Xaf1 (XIAP-associated factor 1) in Mus musculus

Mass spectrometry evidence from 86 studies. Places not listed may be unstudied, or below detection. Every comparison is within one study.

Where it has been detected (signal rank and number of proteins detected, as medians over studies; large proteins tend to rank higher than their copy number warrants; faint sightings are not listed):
* induced regulatory T cells — #1200 of 3800 (1 study)
* visceral adipose tissue — #1900 of 8700 (1 study)
* bEnd.3 cells — #1500 of 5300 (2 studies, 1400 to 1600)
* subcutaneous adipose tissue — #2300 of 8700 (1 study)
* activated splenocytes — #2400 of 5000 (1 study)
* bone marrow-derived macrophages — #2900 of 6300 (3 studies, 1800 to 3600)
* BV-2 cells — #3000 of 6100 (2 studies, 1800 to 4300)
* immortalized bone marrow-derived macrophages — #2600 of 4300 (2 studies, 2100 to 3200)
* cultured microglia — #3400 of 7000 (1 study)
* brain endothelial cells — #3200 of 6400 (2 studies, 3100 to 3400)
* embryonic stem cells — #3100 of 5700 (5 studies, 2800 to 3900)
* spinal cord macrophages — #3800 of 8400 (1 study)
* blood myeloid cells — #3300 of 6000 (1 study)
* large intestine — #3700 of 7300 (1 study)
* naive CD4+ T cells — #2700 of 3800 (1 study)
* spleen — #3500 of 6600 (3 studies, 3000 to 4600)
* CD8+ T cells — #3800 of 6900 (6 studies, 2500 to 4700)
* hepatocytes — #3900 of 7100 (2 studies, 3500 to 4300)
* ML-1 cells — #3900 of 7000 (1 study)
* liver sinusoidal endothelial cells — #3800 of 6500 (1 study)
* primary hepatocytes — #3300 of 4900 (2 studies, 3300 to 3400)
* brain — #5100 of 11000 (1 study)
* liver — #3900 of 5700 (7 studies, 93 to 5300)
* lung — #4200 of 6800 (6 studies, 4000 to 6100)
* cytotoxic T cells — #4300 of 6300 (2 studies, 4000 to 4600)
* CD4+ T cells — #4700 of 7100 (3 studies, 2100 to 4800)
* bone marrow inflammatory monocytes — #4500 of 6700 (1 study)
* forebrain — #5000 of 7600 (1 study)
* embryonic fibroblasts — #5200 of 8000 (2 studies, 4900 to 5500)

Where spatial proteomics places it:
* nucleus — liver

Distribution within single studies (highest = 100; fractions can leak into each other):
* cultured microglia 100, microglia 12, BV-2 cells 1
* brain 100, liver 25, kidney 23

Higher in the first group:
* LPS + IL-4 stimulation vs naive [primary B cells from mouse lymph nodes, activated in culture]: 6.2x (n=3)
* LPS and IL-4 (24 h) vs naive [CD19+ B cells sorted from lymph nodes of adult C57BL/6 mice]: 2.4x (n=3)
* GATA-2 -77 enhancer mutant vs wild type [FACS-sorted blood progenitor cells from mice]: 3x (n=3)
* Compound 27 Elovl1 inhibitor (5 days) vs vehicle [cytoplasmic fraction of bone marrow cells from INR leukemic mice co-cultured with bone marrow endothelial cells]: 2.5x (n=3)
* Compound 27 Elovl1 inhibitor (7 days) vs vehicle [membrane fraction of bone marrow cells from INR leukemic mice co-cultured with bone marrow endothelial cells]: 1.7x (n=3)
* LPS vs untreated [bone marrow-derived macrophages of C57BL/6 mice differentiated in culture with CSF1]: 3.4x (n=3)
* LPS (10 ng/ml, 24 h) vs untreated [bone marrow-derived macrophages differentiated in vitro with M-CSF from C57BL/6J mice]: 3.1x (n=4)
* DSS colitis day 10 vs healthy [decellularized extracellular matrix of colon from mice]: 3x (n=5)
* DSS colitis day 80 vs healthy [decellularized extracellular matrix of colon from mice]: 1.8x (n=5)
* lysolecithin lesion at 14 dpi vs no injection [corpus callosum of mice]: quantified only in 14 dpi (n=5)
* Clpp knockout vs control, both with non-targeting siRNA [immortalized mouse embryonic fibroblasts]: quantified only in CLPP KO (n=3)
* Elp3 knockout vs control, both DMSO [mouse EPP2 pancreatic cancer cells with doxycycline-induced Cas9]: quantified only in Elp3 KO DMSO (n=5)
* LPS (24 h) vs untreated, in wild type cells [immortalized adult-derived mouse microglial (IMG) cells]: 18x (n=3)
* LPS (24 h) vs untreated, in Kdm5b knockout cells [immortalized adult-derived mouse microglial (IMG) cells]: 15x (n=3)
* LPS (12 h) vs untreated [immortalised bone marrow-derived macrophages (iBMDM) from mice, control sgRNA]: 1.5x (n=4)
* extracellular Kdo2-lipid A (1 ng/mL, 24 h) vs untreated [immortalized bone-marrow-derived macrophages from mice]: 3.6x (n=3)
* Pam3CSK4 priming then transfected Kdo2-lipid A vs untreated [immortalized bone-marrow-derived macrophages from mice]: 2.8x (n=3)
* wild-type Citrobacter rodentium infection vs uninfected [intestinal epithelial cells isolated from the colon of mice]: 1.5x (n=2)
* Mycobacterium tuberculosis infection (MOI 5, 24 h) vs uninfected [J774.2 mouse macrophage cells]: 1.8x (n=3)
* sepsis-associated acute kidney injury vs sepsis without kidney injury, both 24 h after LPS [kidney of adult male C57BL/6 mice]: 1.9x (n=6)
* CDAHFD vs regular chow [liver of mice]: 2x (n=6)
* CCl4 vs olive oil control [liver of male C57BL/6 mice]: 1.4x (n=3)
* hepatocyte Tsc1 knockout with RagA GTP vs wild type [livers of adult female mice after 24 h fasting]: 1.4x (n=4)
* hepatocyte-specific Atg7 knockout vs control [cytoplasmic fraction of livers from 3-month-old C57BL/6 mice]: 5.1x
* hepatocyte Atg7 knockout with p62 T352A vs control [cytoplasmic fraction of livers from 3-month-old C57BL/6 mice]: 3.1x
* LPS (100 ng/ml, 24 h) vs untrained [macrophages differentiated in culture from mouse Hoxb8 progenitors with M-CSF]: 7.1x (n=4)
* poly(I:C) (10 µg/ml, 24 h) vs untrained [macrophages differentiated in culture from mouse Hoxb8 progenitors with M-CSF]: 7.7x (n=4)
* CpG vs mock [MutuDC dendritic cell line from mouse]: 25x (n=3)
* LPS vs untreated, in ROSA control knockout cells [RAW264.7-Dox-Cas9 mouse macrophage cells with Cas9 induced by doxycycline]: 2.4x (n=3)
* 4 weeks vs 1 week of age [spleen of C57BL/6J mice]: 3.2x (n=10)
* IL-1β and IL-23 (psoriatic) vs IL-7 alone (homeostatic) [in vitro-expanded IL-17-producing γδ T cells from mouse lymph nodes]: 2.4x (n=12)

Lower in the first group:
* activated vs naive [primary B cells from mouse lymph nodes]: 4.4x (n=3)
* TLR9 ligand added vs none, in wild-type B cells stimulated with anti-IgM and anti-CD40 [splenic CD23+ B cells from mice, purified and stimulated in vitro]: 1.6x (n=4)
* TLR9 ligand added vs none, in Rock1 knockout B cells stimulated with anti-IgM and anti-CD40 [splenic CD23+ B cells from mice, purified and stimulated in vitro]: 1.6x (n=4)
* anti-CD40 (40 h) vs naive [B cells purified from lymph nodes of adult C57BL/6 mice]: 4.5x (n=3)
* anti-CD40 + IL-4 (40 h) vs naive [B cells purified from lymph nodes of adult C57BL/6 mice]: 2.4x (n=3)
* anti-IgM (40 h) vs naive [B cells purified from lymph nodes of adult C57BL/6 mice]: 6.4x (n=3)
* anti-IgM + anti-CD40 (40 h) vs naive [B cells purified from lymph nodes of adult C57BL/6 mice]: 2.7x (n=3); this study has 2 more such comparisons
* LPS plus dexamethasone vs LPS alone (24 h) [bone marrow-derived macrophages differentiated in vitro with M-CSF from C57BL/6J mice]: 1.6x (n=4)
* CD3/CD28 activation for 48 h vs non-stimulated, empty vector [primary CD4+ T cells from mice transduced with an empty vector]: 2.3x (n=4)
* CD3/CD28 stimulation for 48 h vs not stimulated, Foxk1 knockout [CD8+ T cells from wild-type mice]: 2.9x (n=4)
* 24 h of epiblast-like cell induction vs untreated [mouse embryonic stem cells (E14TG2a) differentiated towards epiblast-like cells]: 6.3x (n=4)
* 48 h of epiblast-like cell induction vs untreated [mouse embryonic stem cells (E14TG2a) differentiated towards epiblast-like cells]: 9.4x (n=4)
* epiblast-like cells (48 h differentiation) vs naive embryonic stem cells, both wild type [epiblast-like cells differentiated for 48 h from mouse J1 embryonic stem cells vs naive mouse J1 embryonic stem cells cultured in 2i/LIF]: 8.6x (n=3)
* CCDC134 knockout vs control sgRen [Hoxb8-immortalized myeloid progenitors from C57BL/6 mice differentiated into macrophages in culture]: 2x (n=4)
* Kdm5b knockout pool vs wild type, both with LPS for 24 h [immortalized adult-derived mouse microglial (IMG) cells]: 1.8x (n=3)

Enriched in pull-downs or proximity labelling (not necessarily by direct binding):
* TBK1 pull-down vs GFP alone [affinity pull-downs from cultured mouse cells]: quantified only in TBK1 bait (n=8)
* BRD2 (anti-mAID) pull-down vs IgG control [anti-mAID pull-downs from nuclear extracts of mouse embryonic stem cells with endogenous BRD2-mAID-V5]: 4x (n=3)

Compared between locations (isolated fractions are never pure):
* kidney vs brain [Mus musculus]: 4.4x lower (n=2)
* liver vs brain [Mus musculus]: 4.1x lower (n=2)

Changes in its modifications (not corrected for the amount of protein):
* S127 phosphorylation (Q5NBU8): HBSS starvation (1 h) vs fed DMEM, in ULK1-re-expressing cells [ULK1/ULK2 double knockout mouse embryonic fibroblasts]: 2.1x lower (n=5)
* S128 phosphorylation (Q5NBU8): HBSS starvation (1 h) vs fed DMEM, in ULK1-re-expressing cells [ULK1/ULK2 double knockout mouse embryonic fibroblasts]: 2.1x lower (n=5)